Chaetomium thermophilum Vacuolar proton pump subunit B (CTHT_0005300)

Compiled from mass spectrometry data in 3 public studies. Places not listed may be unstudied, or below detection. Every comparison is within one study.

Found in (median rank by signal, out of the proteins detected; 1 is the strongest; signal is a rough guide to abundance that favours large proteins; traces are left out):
mycelium  #280 of 3700 (1 study)
cultured cells  #880 of 5000 (1 study)

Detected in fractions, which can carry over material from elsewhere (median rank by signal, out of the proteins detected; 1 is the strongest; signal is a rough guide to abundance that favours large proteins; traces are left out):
cultured cells, high-molecular-weight SEC fractions  #250 of 3000 (1 study)